# Whole-cell proteome of Limosilactobacillus reuteri DSM 20016 cultured without added radiation [1-440 of 880]

These are control cultures of the food and probiotic bacterium Limosilactobacillus reuteri DSM 20016, grown without added ionizing radiation. They served as the reference in a study of how the strain copes with chronic low dose-rate radiation similar to that on the surface of Mars. Whole-cell protein extracts were digested and measured by label-free mass spectrometry.

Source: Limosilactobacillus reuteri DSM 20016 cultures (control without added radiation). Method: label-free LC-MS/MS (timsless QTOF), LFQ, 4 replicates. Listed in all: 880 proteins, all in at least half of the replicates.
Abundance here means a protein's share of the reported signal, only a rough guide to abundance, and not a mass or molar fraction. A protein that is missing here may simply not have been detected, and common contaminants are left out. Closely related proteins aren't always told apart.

gene name	description	abundance (ppm)
tuf	Elongation factor Tu	18000
Lreu_1686	Phosphoketolase	12000
glmS	Glutamine--fructose-6-phosphate aminotransferase [isomerizing]	11000
Lreu_1496	Alcohol dehydrogenase	10000
Lreu_0751	Pyruvate kinase	9600
Lreu_0045	ATPase AAA-2 domain protein	9600
Lreu_1840	Glycerol dehydrogenase	9500
Lreu_1741	Microcompartments protein	8900
Lreu_1766	6-phosphogluconate dehydrogenase, decarboxylating	8600
rplC	Large ribosomal subunit protein uL3	7800
rpsC	Small ribosomal subunit protein uS3	7700
rplE	Large ribosomal subunit protein uL5	7600
groEL	Chaperonin GroEL	7600
atpA	ATP synthase subunit alpha	7500
rplA	Large ribosomal subunit protein uL1	7500
rplN	Large ribosomal subunit protein uL14	7400
rplP	Large ribosomal subunit protein uL16	7400
rplB	Large ribosomal subunit protein uL2	7100
rpsE	Small ribosomal subunit protein uS5	7000
gpmA	2,3-bisphosphoglycerate-dependent phosphoglycerate mutase	7000
Lreu_0763	SSU ribosomal protein S1P	6700
Lreu_0296	Amino acid ABC transporter substrate-binding protein, PAAT family	6600
atpD	ATP synthase subunit beta	6500
rpsL	Small ribosomal subunit protein uS12	6400
Lreu_0030	Iron-containing alcohol dehydrogenase	6200
rpsJ	Small ribosomal subunit protein uS10	6000
rpsI	Small ribosomal subunit protein uS9	6000
rpsH	Small ribosomal subunit protein uS8	6000
Lreu_0632	Transketolase domain protein	5700
rplM	Large ribosomal subunit protein uL13	5700
tig	Trigger factor	5600
Lreu_1860	Alcohol dehydrogenase GroES domain protein	5500
rplD	Large ribosomal subunit protein uL4	5400
rpsQ	Small ribosomal subunit protein uS17	5300
rpsD	Small ribosomal subunit protein uS4	5200
Lreu_0785	Probable manganese-dependent inorganic pyrophosphatase	5100
Lreu_1692	(R)-2-hydroxyisocaproate dehydrogenase	5000
Lreu_1745	Dehydratase, small subunit	4900
Lreu_1746	Dehydratase, medium subunit	4900
Lreu_0164	Dihydrodipicolinate reductase	4800
fusA	Elongation factor G	4700
rplS	Large ribosomal subunit protein bL19	4600
argS	Arginine--tRNA ligase	4500
rpsO	Small ribosomal subunit protein uS15	4400
Lreu_0633	Dihydrolipoamide acetyltransferase component of pyruvate dehydrogenase complex	4300
Lreu_0321	Aldehyde-alcohol dehydrogenase	4300
Lreu_0293	Cystathionine beta-lyase	4200
Lreu_1847	MarR family transcriptional regulator	4200
pyrG	CTP synthase	4200
Lreu_1735	LSU ribosomal protein L29P	4200
rpsB	Small ribosomal subunit protein uS2	4100
Lreu_0486	Universal stress protein	4100
rpsG	Small ribosomal subunit protein uS7	4100
Lreu_1736	ATP:cob(I)alamin adenosyltransferase	4100
Lreu_0091	NADPH-dependent FMN reductase	4000
Lreu_0765	DNA-binding protein HU	3900
rplR	Large ribosomal subunit protein uL18	3900
rplK	Large ribosomal subunit protein uL11	3900
Lreu_0634	Dihydrolipoyl dehydrogenase	3900
rplO	Large ribosomal subunit protein uL15	3800
dnaK	Chaperone protein DnaK	3800
Lreu_1747	Glycerol dehydratase	3700
rpsS	Small ribosomal subunit protein uS19	3700
Lreu_1202	Glutamine synthetase	3700
fabZ	3-hydroxyacyl-[acyl-carrier-protein] dehydratase FabZ	3700
Lreu_0539	Thioredoxin	3600
adk	Adenylate kinase	3600
thrS	Threonine--tRNA ligase	3600
deoC	Deoxyribose-phosphate aldolase	3400
Lreu_0176	Pyridine nucleotide-disulfide oxidoreductase dimerization region	3400
Lreu_0376	Thioredoxin reductase	3400
purA	Adenylosuccinate synthetase	3300
rpsP	Small ribosomal subunit protein bS16	3300
bipA	Large ribosomal subunit assembly factor BipA	3300
rpsK	Small ribosomal subunit protein uS11	3300
mreB	Cell shape-determining protein MreB	3300
Lreu_0987	3-oxoacyl-[acyl-carrier-protein] synthase 2	3300
rbsK	Ribokinase	3300
rplV	Large ribosomal subunit protein uL22	3300
Lreu_1313	Phosphoenolpyruvate carboxykinase	3300
rpoC	DNA-directed RNA polymerase subunit beta'	3200
rplW	Large ribosomal subunit protein uL23	3200
rplQ	Large ribosomal subunit protein bL17	3200
rplT	Large ribosomal subunit protein bL20	3200
Lreu_1658	Inosine/uridine-preferring nucleoside hydrolase	3200
atpE	ATP synthase subunit c	3100
lysS	Lysine--tRNA ligase	3100
Lreu_1734	Iron-containing alcohol dehydrogenase	3100
pduB	Bacterial microcompartment shell protein PduB	3000
Lreu_1204	DUF3042 family protein	3000
Lreu_1196	Exonuclease SbcC	3000
zwf	Glucose-6-phosphate 1-dehydrogenase	3000
Lreu_0552	Probable transcriptional regulatory protein Lreu_0552	3000
rpoB	DNA-directed RNA polymerase subunit beta	3000
efp	Elongation factor P	2900
ftsZ	Cell division protein FtsZ	2900
atpF	ATP synthase subunit b	2900
tsf	Elongation factor Ts	2800
Lreu_0744	Aminotransferase	2800
Lreu_1530	Flavocytochrome c	2800
gltX	Glutamate--tRNA ligase	2800
upp	Uracil phosphoribosyltransferase	2800
Lreu_0787	Core domain-containing protein	2800
Lreu_0372	UTP--glucose-1-phosphate uridylyltransferase	2800
ileS	Isoleucine--tRNA ligase	2800
Lreu_0398	Phosphate acetyltransferase	2700
Lreu_1792	Cysteine synthase	2700
Lreu_0295	Amino acid ABC transporter ATP-binding protein, PAAT family	2700
Lreu_1290	Universal stress protein	2700
rpsM	Small ribosomal subunit protein uS13	2700
Lreu_0502	Aminotransferase, class V	2700
truB	tRNA pseudouridine synthase B	2500
rplF	Large ribosomal subunit protein uL6	2500
rpmE2	Large ribosomal subunit protein bL31B	2500
pduL	Phosphate propanoyltransferase	2500
Lreu_1553	cysteine synthase	2500
rpsF	Small ribosomal subunit protein bS6	2400
Lreu_1853	Peptidoglycan hydrolase	2400
glmM	Phosphoglucosamine mutase	2400
Lreu_1072	Alkyl hydroperoxide reductase C	2400
rplL	Large ribosomal subunit protein bL12	2400
Lreu_0542	dITP/XTP pyrophosphatase	2400
ackA	Acetate kinase	2400
rplJ	Large ribosomal subunit protein uL10	2300
arcB	Ornithine carbamoyltransferase	2300
fumC	Fumarate hydratase class II	2300
rplX	Large ribosomal subunit protein uL24	2300
Lreu_1933	Aldo/keto reductase	2300
Lreu_0597	DivIVA family protein	2300
ftsA	Cell division protein FtsA	2200
Lreu_0067	FAD-dependent pyridine nucleotide-disulfide oxidoreductase	2200
asnS	Asparagine--tRNA ligase	2200
Lreu_0182	3-beta hydroxysteroid dehydrogenase/isomerase	2200
rplU	Large ribosomal subunit protein bL21	2200
rpsU	Small ribosomal subunit protein bS21	2100
ldh	L-lactate dehydrogenase	2100
Lreu_0090	NADPH-dependent FMN reductase	2100
Lreu_0631	Pyruvate dehydrogenase E1 component subunit alpha	2100
Lreu_1449	diacetyl reductase [(S)-acetoin forming]	2100
arcA	Arginine deiminase	2100
glyS	Glycine--tRNA ligase beta subunit	2100
Lreu_1206	Glucokinase	2000
ftsH	ATP-dependent zinc metalloprotease FtsH	2000
atpG	ATP synthase gamma chain	2000
Lreu_1881	Aminopeptidase	2000
uvrB	UvrABC system protein B	1900
Lreu_1546	Dyp-type peroxidase family	1900
polA	DNA polymerase I	1900
Lreu_1749	Microcompartments protein	1900
rpiA	Ribose-5-phosphate isomerase A	1900
Lreu_0988	3-oxoacyl-[acyl-carrier-protein] reductase	1800
Lreu_1025	Phosphoglycerate mutase	1800
Lreu_0116	Inosine-5-monophosphate dehydrogenase	1800
Lreu_1307	Heat shock protein Hsp20	1800
clpP	ATP-dependent Clp protease proteolytic subunit	1800
rpoA	DNA-directed RNA polymerase subunit alpha	1800
hprK	HPr kinase/phosphorylase	1800
prmA	Ribosomal protein L11 methyltransferase	1700
metG	Methionine--tRNA ligase	1700
deoB	Phosphopentomutase	1700
Lreu_1882	NAD-dependent epimerase/dehydratase	1700
aspS	Aspartate--tRNA ligase	1700
Lreu_1769	Universal stress protein	1700
Lreu_0482	L-arabinose isomerase	1700
Lreu_1374	UDP-galactopyranose mutase	1600
Lreu_1510	UspA domain protein	1600
Lreu_1372	Capsular polysaccharide biosynthesis protein CpsC	1600
obg	GTPase Obg	1600
rpmD	Large ribosomal subunit protein uL30	1600
Lreu_0550	Catabolite control protein A	1600
Lreu_0202	Nucleoside diphosphate kinase	1600
rplI	Large ribosomal subunit protein bL9	1600
Lreu_1494	ATPase AAA-2 domain protein	1600
pheS	Phenylalanine--tRNA ligase alpha subunit	1600
ddl	D-alanine--D-alanine ligase	1600
rpmG	Large ribosomal subunit protein bL33	1500
Lreu_1195	Uncharacterized protein	1500
luxS	S-ribosylhomocysteine lyase	1500
gatA	Glutamyl-tRNA(Gln) amidotransferase subunit A	1500
rpmA	Large ribosomal subunit protein bL27	1500
Lreu_1163	Dak phosphatase	1500
Lreu_1631	D-isomer specific 2-hydroxyacid dehydrogenase, NAD-binding protein	1500
prsA	Foldase protein PrsA	1500
hpf	Ribosome hibernation promoting factor	1500
sigA	RNA polymerase sigma factor SigA	1500
Lreu_0064	2,5-didehydrogluconate reductase	1500
Lreu_0339	UDP-glucose 4-epimerase	1500
prs	Putative ribose-phosphate pyrophosphokinase	1500
Lreu_0566	Monooxygenase	1500
Lreu_1327	ATPase AAA-2 domain protein	1500
Lreu_1251	T-RNA-binding domain protein	1500
Lreu_1883	Aminopeptidase	1500
Lreu_1559	67 kDa myosin-cross-reactive antigen family protein	1500
mnmA	tRNA-specific 2-thiouridylase MnmA	1400
secA	Protein translocase subunit SecA	1400
nusA	Transcription termination/antitermination protein NusA	1400
atpH	ATP synthase subunit delta	1400
Lreu_0752	DNA-binding protein	1400
Lreu_1178	DNA repair protein RecN	1400
guaA	GMP synthase [glutamine-hydrolyzing]	1400
rpsT	Small ribosomal subunit protein bS20	1400
Lreu_0509	FAD-dependent pyridine nucleotide-disulfide oxidoreductase	1300
metK	S-adenosylmethionine synthase	1300
uvrA	UvrABC system protein A	1300
clpX	ATP-dependent Clp protease ATP-binding subunit ClpX	1300
pyrH	Uridylate kinase	1300
Lreu_0415	Peptidoglycan-binding LysM	1300
rpe	Ribulose-phosphate 3-epimerase	1300
der	GTPase Der	1300
Lreu_0981	Enoyl-[acyl-carrier-protein] reductase	1300
Lreu_0933	DegV family protein	1300
hslO	33 kDa chaperonin	1300
Lreu_1936	ATP-grasp protein-like protein	1300
Lreu_0136	Adenylosuccinate lyase	1300
Lreu_1291	Peptidase V, Metallo peptidase, MEROPS family M20A	1200
murD	UDP-N-acetylmuramoylalanine--D-glutamate ligase	1200
Lreu_0578	6-phosphogluconolactonase	1200
Lreu_0938	GCN5-related N-acetyltransferase	1200
Lreu_0323	Ribonucleoside-diphosphate reductase	1200
engB	Probable GTP-binding protein EngB	1200
galT	Galactose-1-phosphate uridylyltransferase	1200
Lreu_0054	Maltose phosphorylase	1200
Lreu_0660	Short-chain dehydrogenase/reductase SDR	1200
def	Peptide deformylase	1200
rbfA	Ribosome-binding factor A	1200
Lreu_0530	Protein translocase subunit yajC	1200
Lreu_0002	Beta sliding clamp	1200
Lreu_1271	Hydroxymethylpyrimidine/phosphomethylpyrimidine kinase	1200
Lreu_1386	Flavodoxin	1100
glyQ	Glycine--tRNA ligase alpha subunit	1100
Lreu_0679	Uncharacterized protein	1100
Lreu_1768	PTS system IIA component, Glc family	1100
alaS	Alanine--tRNA ligase	1100
rnz	Ribonuclease Z	1100
Lreu_0184	Substrate-binding region of ABC-type glycine betaine transport system	1100
infC	Translation initiation factor IF-3	1100
thiI	Probable tRNA sulfurtransferase	1100
Lreu_1209	5-formyltetrahydrofolate cyclo-ligase	1100
groES	Co-chaperonin GroES	1100
Lreu_0543	Phosphoesterase	1100
Lreu_1810	DUF2325 domain-containing protein	1100
gatB	Aspartyl/glutamyl-tRNA(Asn/Gln) amidotransferase subunit B	1100
Lreu_0892	Iron-regulated ABC transporter permease protein SufD	1100
Lreu_1678	Universal stress protein	1100
recA	Protein RecA	1100
rpsR	Small ribosomal subunit protein bS18	1100
cshB	DEAD-box ATP-dependent RNA helicase CshB	1100
Lreu_0258	N-isopropylammelide isopropylaminohydrolase	1100
Lreu_0730	choloylglycine hydrolase	1100
Lreu_0911	DUF1440 domain-containing protein	1100
Lreu_1252	Thioredoxin domain	1000
Lreu_0294	Amino acid ABC transporter membrane protein, PAAT family	1000
rnr	Ribonuclease R	1000
Lreu_1538	Maltose epimerase	1000
Lreu_1552	NAD(P)H dehydrogenase (Quinone)	1000
Lreu_1211	Cell elongation-specific peptidoglycan D,D-transpeptidase	1000
rnj	Ribonuclease J	1000
Lreu_1744	Diol/glycerol dehydratase reactivating factor, large subunit	1000
Lreu_0175	Uncharacterized protein	1000
Lreu_1390	DEAD/DEAH box helicase domain protein	1000
murG	UDP-N-acetylglucosamine--N-acetylmuramyl-(pentapeptide) pyrophosphoryl-undecaprenol N-acetylglucosamine transferase	1000
nusG	Transcription termination/antitermination protein NusG	1000
Lreu_1877	Nitroreductase-like oxidoreductase	1000
Lreu_0380	Phosphoglucomutase	1000
Lreu_0721	GTP diphosphokinase	1000
era	GTPase Era	1000
Lreu_1035	Helicase domain protein	1000
Lreu_0891	Iron-regulated ABC transporter ATPase subunit SufC	990
serS	Serine--tRNA ligase	980
Lreu_0105	Effector of nucleoid occlusion Noc	980
Lreu_0491	Glyoxalase/bleomycin resistance protein/dioxygenase	980
Lreu_0878	Riboflavin biosynthesis protein RibD	980
Lreu_1938	asparagine synthase (glutamine-hydrolyzing)	980
fhs	Formate--tetrahydrofolate ligase	980
ychF	Ribosome-binding ATPase YchF	960
murC	UDP-N-acetylmuramate--L-alanine ligase	950
murI	Glutamate racemase	950
Lreu_1650	Ferritin, Dps family protein	950
Lreu_1263	Histidine triad (HIT) protein	950
hisS	Histidine--tRNA ligase	940
ribH	6,7-dimethyl-8-ribityllumazine synthase	930
Lreu_1560	Nitroreductase	930
xpt	Xanthine phosphoribosyltransferase	920
infB	Translation initiation factor IF-2	920
Lreu_1273	DUF2187 domain-containing protein	920
Lreu_1325	Phosphocarrier protein HPr	910
rpsN	Small ribosomal subunit protein uS14A	900
Lreu_1067	Transporter, CPA2 family	900
pepT	Peptidase T	900
gatC	Aspartyl/glutamyl-tRNA(Asn/Gln) amidotransferase subunit C	880
Lreu_0519	Peptidase M16 domain protein	880
Lreu_0129	Cyclopropane-fatty-acyl-phospholipid synthase	870
Lreu_0548	YtxH domain-containing protein	870
pyrR	Bifunctional protein PyrR	860
Lreu_0958	1-deoxy-D-xylulose-5-phosphate synthase	850
Lreu_1737	Corrinoid adenosyltransferase	850
pheT	Phenylalanine--tRNA ligase beta subunit	840
Lreu_1186	Asp23/Gls24 family envelope stress response protein	840
Lreu_0547	DUF948 domain-containing protein	840
Lreu_0117	Two component transcriptional regulator, winged helix family	840
frr	Ribosome-recycling factor	840
ffh	Signal recognition particle protein	830
Lreu_0606	Phosphoglycerate mutase	820
Lreu_0034	Aldehyde dehydrogenase	820
rqcH	Rqc2 homolog RqcH	810
hemL	Glutamate-1-semialdehyde 2,1-aminomutase	800
prfA	Peptide chain release factor 1	800
cshA	DEAD-box ATP-dependent RNA helicase CshA	790
Lreu_0735	PhoH-like protein	790
fmt	Methionyl-tRNA formyltransferase	790
Lreu_1875	NAD(P)-binding domain-containing protein	790
Lreu_0297	Aminopeptidase	790
guaC	GMP reductase	790
Lreu_0879	Riboflavin synthase	790
rsfS	Ribosomal silencing factor RsfS	780
Lreu_1200	Aminotransferase	780
rpmC	Large ribosomal subunit protein uL29	780
Lreu_0772	DegV family protein	780
xseA	Exodeoxyribonuclease 7 large subunit	780
pth	Peptidyl-tRNA hydrolase	770
Lreu_1445	ATP-dependent DNA helicase	770
Lreu_1802	DUF488 family protein	770
gyrA	DNA gyrase subunit A	760
trpS	Tryptophan--tRNA ligase	750
Lreu_1534	Peptidyl-prolyl cis-trans isomerase	740
gyrB	DNA gyrase subunit B	740
Lreu_0132	Acetolactate synthase, catabolic	740
mnmE	tRNA modification GTPase MnmE	740
Lreu_0776	Ribosome biogenesis GTPase A	740
rpmB	Large ribosomal subunit protein bL28	740
rex	Redox-sensing transcriptional repressor Rex	730
gpsA	Glycerol-3-phosphate dehydrogenase [NAD(P)+]	730
Lreu_0729	GatB/Yqey domain protein	730
deoD	Purine nucleoside phosphorylase DeoD-type	730
Lreu_0305	RNA methyltransferase, TrmH family, group 3	730
coaD	Phosphopantetheine adenylyltransferase	730
Lreu_0426	Carbamate kinase	720
menB	1,4-dihydroxy-2-naphthoyl-CoA synthase	720
Lreu_1237	Nitric-oxide synthase	720
pgi	Glucose-6-phosphate isomerase	720
tyrS	Tyrosine--tRNA ligase	710
plsX	Phosphate acyltransferase	710
Lreu_1659	Short-chain dehydrogenase/reductase SDR	710
valS	Valine--tRNA ligase	710
Lreu_0336	Exopolyphosphatase-like protein	710
mutS2	Endonuclease MutS2	710
Lreu_1238	HAD superfamily (Subfamily IIIA) phosphatase, TIGR01668	710
Lreu_1648	Proline iminopeptidase	700
Lreu_1714	Precorrin-3 methyltransferase	690
proS	Proline--tRNA ligase	690
Lreu_1314	Peptidoglycan-binding LysM	690
fabH	Beta-ketoacyl-[acyl-carrier-protein] synthase III	690
Lreu_1443	CamS sex pheromone cAM373 family protein	690
Lreu_1365	N-acetylmuramoyl-L-alanine amidase, family 2	690
Lreu_0600	NUDIX hydrolase	680
cmk	Cytidylate kinase	670
Lreu_0320	DUF4097 domain-containing protein	670
murA	UDP-N-acetylglucosamine 1-carboxyvinyltransferase	660
dltA	D-alanine--D-alanyl carrier protein ligase	660
dnaJ	Chaperone protein DnaJ	660
Lreu_1544	Dipeptidase, putative	660
Lreu_1411	FAD-dependent pyridine nucleotide-disulfide oxidoreductase	660
Lreu_0992	Transcriptional regulator, MarR family	660
Lreu_1689	Dipeptidase	650
Lreu_0766	TPR repeat-containing protein	650
Lreu_0925	Putative RNA methylase	650
nusB	Transcription antitermination protein NusB	650
Lreu_0780	Aldose 1-epimerase	650
Lreu_0186	ABC-type quaternary amine transporter	650
Lreu_1529	Anion transporter	650
Lreu_0454	Threonylcarbamoyl-AMP synthase	640
Lreu_0984	biotin carboxylase	640
Lreu_1205	Rhodanese domain protein	630
map	Methionine aminopeptidase	630
Lreu_1391	Oxidoreductase domain protein	620
Lreu_0102	Inosine/uridine-preferring nucleoside hydrolase	620
Lreu_0024	Peptidase S1 and S6, chymotrypsin/Hap	620
Lreu_0277	Di-/tripeptide transporter	620
Lreu_0697	YlxR domain-containing protein	610
ppk	Polyphosphate kinase	610
Lreu_0101	Na+ dependent nucleoside transporter domain protein	600
galK	Galactokinase	600
Lreu_1539	DUF5082 domain-containing protein	600
ribA	GTP cyclohydrolase-2	590
Lreu_0270	tRNA-dihydrouridine synthase	590
gatD	Lipid II isoglutaminyl synthase (glutamine-hydrolyzing) subunit GatD	580
Lreu_0288	beta-galactosidase	580
udk	Uridine kinase	580
Lreu_0920	Penicillin-binding protein, 1A family	580
Lreu_0015	Polyphosphate:AMP phosphotransferase	580
Lreu_1369	Galactofuranosyltransferase	570
Lreu_1364	NLP/P60 protein	570
Lreu_0790	Stress response regulator gls24 homolog	570
Lreu_0603	Aminotransferase, class V	570
mutS	DNA mismatch repair protein MutS	570
Lreu_0289	beta-galactosidase	570
Lreu_1352	Cell envelope-related transcriptional attenuator	570
infA	Translation initiation factor IF-1	560
mnmG	tRNA uridine 5-carboxymethylaminomethyl modification enzyme MnmG	560
Lreu_1677	lipoate--protein ligase	560
Lreu_1228	Two component transcriptional regulator, winged helix family	560
Lreu_0241	LemA family protein	550
gmk	Guanylate kinase	550
Lreu_0478	Helix-turn-helix domain protein	540
acpP	Acyl carrier protein	540
msrB	Peptide methionine sulfoxide reductase MsrB	540
dapF	Diaminopimelate epimerase	540
Lreu_0570	Dipeptidase	540
Lreu_0113	Pyrimidine-nucleoside phosphorylase	540
murE	UDP-N-acetylmuramyl-tripeptide synthetase	530
Lreu_0042	OsmC family protein	530
Lreu_0286	RNA binding S1 domain protein	530
Lreu_1262	ABC transporter related	530
Lreu_1783	Uncharacterized protein	530
mfd	Transcription-repair-coupling factor	530
Lreu_0019	Transcriptional regulatory protein WalR	530
Lreu_1932	Amidohydrolase 3	530
Lreu_0029	NADPH-dependent FMN reductase	520
Lreu_1925	Hypoxanthine phosphoribosyltransferase	520
rsmA	Ribosomal RNA small subunit methyltransferase A	520
Lreu_1797	Endothelin-converting protein 1	520
Lreu_1408	Nitroreductase	520
Lreu_0750	DNA polymerase III subunit alpha	510
Lreu_1716	Precorrin-4 C11-methyltransferase	510
Lreu_1669	SAM-dependent methyltransferase	510
dapA	4-hydroxy-tetrahydrodipicolinate synthase	510
Lreu_0386	Nucleotide-binding protein Lreu_0386	500
Lreu_0008	Single-stranded DNA-binding protein	500
ftsY	Signal recognition particle receptor FtsY	500
Lreu_0602	adenosylhomocysteine nucleosidase	500
Lreu_1532	Malate dehydrogenase (Oxaloacetate-decarboxylating) (NADP(+))	500
glyA	Serine hydroxymethyltransferase	500
Lreu_1367	Mannosyl-glycoprotein endo-beta-N-acetylglucosamidase	500
Lreu_1701	Delta-aminolevulinic acid dehydratase	490
Lreu_1771	Sodium:dicarboxylate symporter	490
Lreu_0989	Malonyl CoA-acyl carrier protein transacylase	490
Lreu_0494	Thiamine pyrophosphate protein TPP binding domain protein	490
Lreu_0282	Aspartate racemase	480
Lreu_1613	Alpha amylase, catalytic region	480
Lreu_0895	Iron-regulated ABC transporter membrane component SufB	480

Besides elongation factor Tu, ribosomal proteins and glycolytic enzymes, phosphoketolase ranks near the top, as expected for an obligately heterofermentative lactobacillus that splits pentose phosphates. A bacterial microcompartment shell protein and the small and medium subunits of a dehydratase are also prominent. These belong to the vitamin B12-dependent pathway by which L. reuteri converts glycerol and 1,2-propanediol, the route that yields its antimicrobial product reuterin.